Sugp2 (SURP and G-patch domain-containing protein 2), Mus musculus

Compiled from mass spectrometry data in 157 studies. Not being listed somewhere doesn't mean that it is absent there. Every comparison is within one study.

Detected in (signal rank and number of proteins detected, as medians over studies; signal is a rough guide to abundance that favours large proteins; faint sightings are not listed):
• round spermatids — rank 510 of 6100 (2 studies, 240 to 770)
• cortical neurons (Mus musculus with West Nile virus) — rank 560 of 4800 (1 study)
• forebrain excitatory neurons — rank 950 of 4700 (1 study)
• cortical neurons — rank 1200 of 5200 (6 studies, 520 to 3500)
• dentate gyrus granule cell layer — rank 1100 of 3700 (1 study)
• neural retina — rank 1500 of 6200 (2 studies, 1300 to 1700)
• testis — rank 1500 of 5900 (7 studies, 420 to 7200)
• thalamus — rank 1900 of 8800 (1 study)
• primary neurons — rank 2000 of 9200 (1 study)
• spinal cord stem cell cultures — rank 1500 of 4900 (1 study)
• embryo head — rank 2000 of 7400 (1 study)
• retina — rank 1500 of 4500 (11 studies, middle half 1000 to 2100)
• cortical GFP-negative cells — rank 1500 of 3900 (2 studies, 1200 to 1700)
• hippocampal CA pyramidal cell layer — rank 1600 of 3800 (1 study)
• cerebellum — rank 2200 of 6600 (5 studies, 1100 to 2600)
• cortical cultures (Mus musculus with Human alphaherpesvirus 1) — rank 1800 of 4100 (1 study)
• olfactory bulb — rank 1800 of 3600 (3 studies, 1300 to 2500)
• spermatocytes — rank 2500 of 7000 (1 study)
• cerebral microvessels — rank 1500 of 2300 (1 study)
• cerebral cortex — rank 2300 of 5600 (12 studies, middle half 1600 to 2900)
• tibialis anterior muscle — rank 1700 of 3000 (1 study)
• brain — rank 2500 of 6000 (26 studies, middle half 1900 to 2900)
• hippocampal neurons — rank 2800 of 7300 (2 studies, 2200 to 3500)
• inhibitory forebrain neurons — rank 2000 of 3800 (1 study)
• prefrontal cortex — rank 2500 of 5600 (4 studies, 2100 to 2900)
• cortical cultures — rank 2200 of 4200 (1 study)
• spermatogonia — rank 2700 of 5900 (2 studies, 2100 to 3200)
• hippocampus — rank 2600 of 5400 (18 studies, middle half 2000 to 3100)
• quadriceps muscle — rank 2300 of 4000 (1 study)
• frontal cortex — rank 2700 of 5400 (2 studies, 2500 to 2900)
• heart — rank 2500 of 4600 (2 studies, 2300 to 2800)
• striatum — rank 3000 of 6500 (5 studies, 1400 to 5200)
• adipose tissue — rank 3100 of 6500 (1 study)
• neocortex — rank 2700 of 5100 (1 study)
• mixed forebrain culture — rank 2300 of 3300 (1 study)
• hypothalamus — rank 3400 of 6700 (4 studies, 1700 to 3700)
• skeletal muscle — rank 3300 of 6100 (2 studies, 2000 to 4600)
• embryonic stem cells — rank 3400 of 6600 (2 studies, 3300 to 3600)
• Neuro-2a cells — rank 3600 of 7200 (2 studies, 2600 to 4600)
• spinal cord neural stem cells — rank 3300 of 5400 (1 study)
• dorsal root ganglion — rank 4200 of 8800 (2 studies, 3300 to 5100)
• E0771 cells — rank 3500 of 6000 (1 study)
• diaphragm — rank 3700 of 6100 (1 study)
• B cells — rank 4100 of 7500 (1 study)
• brainstem — rank 3300 of 5000 (2 studies, 2200 to 4500)
• brain endothelial cells — rank 4300 of 7200 (1 study)
• kidney — rank 5200 of 11000 (1 study)
• pluripotent stem cells — rank 4300 of 7000 (1 study)
• CD8+ T cells — rank 4200 of 6700 (2 studies, 3700 to 4700)
• Th2 cells — rank 4500 of 7200 (2 studies, 4200 to 4900)
• MIN6 cells — rank 4900 of 8300 (1 study)

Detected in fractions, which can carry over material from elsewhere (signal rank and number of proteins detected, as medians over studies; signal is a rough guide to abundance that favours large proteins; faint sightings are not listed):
• forebrain excitatory neurons, nucleus — rank 55 of 2100 (1 study)
• brain, pericentric heterochromatin — rank 85 of 2800 (1 study)
• brain, nucleus — rank 110 of 3100 (1 study)
• pachytene/diplotene/diakinesis spermatocytes, chromatin — rank 130 of 2000 (1 study)
• testis, 80S ribosomes — rank 190 of 1300 (1 study)
• cerebral cortex, synaptoneurosomes — rank 1000 of 8600 (1 study)
• retina outer nuclear layer, outer nuclear layer — rank 710 of 3200 (1 study)
• retina, membranes — rank 860 of 4200 (1 study)
• pluripotent stem cells, chromatin — rank 1500 of 5600 (1 study)

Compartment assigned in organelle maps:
• cytoplasm (UniProt gives nucleus) — liver

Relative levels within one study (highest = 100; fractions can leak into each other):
• brain pericentric heterochromatin 100, brain nucleus 54, liver pericentric heterochromatin 1, liver nucleus 1
• brain 100, liver 27, kidney 26
• fractions of neural stem cells: nucleus 100, whole 46, cytosol 24
• cerebellum 100, olfactory bulb 85, hippocampus 78, tectum 65, down to septum 49

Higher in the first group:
• CD19+ B cells sorted from lymph nodes of adult C57BL/6 mice; LPS and IL-4 (24 h) vs naive: 1.6× (n=3)
• B cells purified from lymph nodes of adult C57BL/6 mice; anti-CD40 + IL-4 (40 h) vs naive: 2.3× (n=3)
• decellularized extracellular matrix of colon from mice; DSS colitis day 10 vs healthy: 1.8× (n=5)
• allograft tumors of mouse melanoma cells grown in C57BL/6 mice; Ndufs4 knockout vs non-targeting control: 2.2× (n=4)
• neocortex lysate of CD-1 mice; P0 vs E17: 2.1× (n=3)
• mouse RAW 264.7 macrophage cells; LPS (24 h) vs untreated: 1.7× (n=3)
• sorted male germ cells from mouse testis; zygotene vs leptotene spermatocytes: 3.6× (n=3)
• sorted male germ cells from mouse testis; early pachytene vs zygotene spermatocytes: 2.7× (n=3)

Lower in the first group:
• B cells purified from lymph nodes of adult C57BL/6 mice; anti-CD40 (40 h) vs naive: 2.4× (n=3)
• brain of C57BL/6J mice; 4 weeks vs 1 week of age: 2× (n=9)
• cultured primary cortical neurons from mouse embryos (DIV7); glutamate (240 min) vs untreated: 2.2× (n=3)
• cultured primary mouse mast cells; IL-4 vs untreated: 1.5× (n=4)
• cultured primary mouse mast cells; IgE and IL-4 vs untreated: 1.9× (n=4)
• cultured primary mouse mast cells; IL-4 and IL-33 vs untreated: 1.8× (n=4)
• cultured primary mouse mast cells; IgE, IL-4 and IL-33 vs untreated: 2× (n=4)
• testes of postnatal day 14 mice; Stra8-Cre Rnu11 (U11 snRNA) knockout vs control: 1.6× (n=3)

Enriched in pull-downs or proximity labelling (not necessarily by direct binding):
• streptavidin pull-downs of biotinylated proteins from nuclei of mouse embryonic stem cells; full-length ZFP57-TurboID pull-down vs TurboID alone: 3.2× (n=4)
• streptavidin pull-downs of biotinylated proteins from S-phase synchronized mouse NIH3T3 cells; MCM2-TurboID pull-down vs control: quantified only in MCM2 (n=2)
• streptavidin pull-downs of biotinylated proteins from S-phase synchronized mouse NIH3T3 cells; POLE3-TurboID pull-down vs control: quantified only in POLE3 (n=2)
• streptavidin pull-downs of biotinylated proteins from S-phase synchronized mouse NIH3T3 cells; POLE4-TurboID pull-down vs control: quantified only in POLE4 (n=2)
• streptavidin pull-downs from somatosensory cortex of Tlx3-Cre mice (layer 5 IT neurons); PSD-targeted TurboID vs no TurboID: quantified only in Tlx3 PSD (n=2)

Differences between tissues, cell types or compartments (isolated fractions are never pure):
• Mus musculus; brain capillary fraction vs whole brain lysate: 2.3× lower (n=4)
• Mus musculus; isolated brain endothelial cells vs full brain tissue: 5.5× lower (n=4)
• Mus musculus; kidney vs brain: 3.9× lower (n=2)
• Mus musculus; liver vs brain: 3.8× lower (n=2)
• mouse neural stem cells; nucleus vs whole cell input: 2.2× higher (n=4)
• mouse neural stem cells; nucleus vs cytosol: 4.2× higher (n=4)
• Mus musculus; outer nuclear layer vs photoreceptor segments, in control mice: 6.1× higher (n=6)

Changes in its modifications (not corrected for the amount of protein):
• S1017 phosphorylation (Q8CH09): cultured hippocampal neurons from mouse embryos (DIV21); high KCl (56 mM, 5 min) vs low KCl (5.6 mM, 5 min): 3.4× higher (n=4)
• S1017 phosphorylation (Q8CH09): hippocampus of adult male C57BL/6N mice; pilocarpine-induced status epilepticus vs mock treatment, both 4 h after, diazepam given to both: 2× lower (n=4)
• S130 phosphorylation (Q8CH09): cultured hippocampal neurons from mouse embryos (DIV21); high KCl (56 mM, 5 min) vs low KCl (5.6 mM, 5 min): 2.4× higher (n=4)
• S206 phosphorylation (Q8CH09): ULK1/ULK2 double knockout mouse embryonic fibroblasts; HBSS starvation (1 h) vs fed DMEM, in ULK1-re-expressing cells: 2.1× lower (n=5)
• S206 phosphorylation (Q8CH09): hippocampus of adult male C57BL/6N mice; pilocarpine-induced status epilepticus vs mock treatment, both 4 h after, diazepam given to both: 1.5× lower (n=4)
• S206 phosphorylation (Q8CH09): hippocampus of adult male C57BL/6N mice; pilocarpine-induced status epilepticus vs mock treatment, both 24 h after, diazepam given to both: 1.4× lower (n=4)
• S686 phosphorylation (Q8CH09): hippocampus of adult male C57BL/6N mice; pilocarpine-induced status epilepticus vs mock treatment, both 4 h after, diazepam given to both: 1.5× lower (n=4)
• S701 phosphorylation (Q8CH09): cultured hippocampal neurons from mouse embryos (DIV21); high KCl (56 mM, 5 min) vs low KCl (5.6 mM, 5 min): 3.2× higher (n=4)
• S733 phosphorylation (Q8CH09): mouse Ba/F3 pro-B cells expressing JAK2; JAK2 V617F vs wild-type JAK2, both untreated: 3.2× lower (n=4)
• S733 phosphorylation (Q8CH09): mouse Ba/F3 pro-B cells expressing JAK2; ruxolitinib and EPO vs EPO alone, wild-type JAK2: quantified only in WT RUX+EPO (n=4)